Title: Small molecules identified in black rhinoceros (Diceros bicornis) serum

Blood serum from black rhinoceroses kept in zoo care was extracted with methanol and analysed by reversed-phase liquid chromatography with tandem mass spectrometry in positive ion mode. Compounds were named by matching their fragmentation spectra against reference libraries, a method that captures only a small part of the molecules present.

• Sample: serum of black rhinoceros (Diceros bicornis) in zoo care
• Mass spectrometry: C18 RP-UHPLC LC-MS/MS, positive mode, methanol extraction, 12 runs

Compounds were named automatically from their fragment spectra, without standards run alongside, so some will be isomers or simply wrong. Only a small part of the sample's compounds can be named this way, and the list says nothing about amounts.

Flunixin: seen in 10 of 12 runs; Tryptophan: seen in 5 of 12 runs; Kynurenic acid: seen in 3 of 12 runs; Tyrosine: seen in 3 of 12 runs; 5b-Cholestane-3a,7a,12a,26-tetrol: seen in 2 of 12 runs.

Flunixin is a non-steroidal anti-inflammatory drug widely used in large-animal veterinary medicine, so its presence most likely reflects treatment rather than endogenous metabolism. Kynurenic acid is a product of tryptophan breakdown along the kynurenine pathway, and the cholestane tetrol is an intermediate in bile acid synthesis from cholesterol.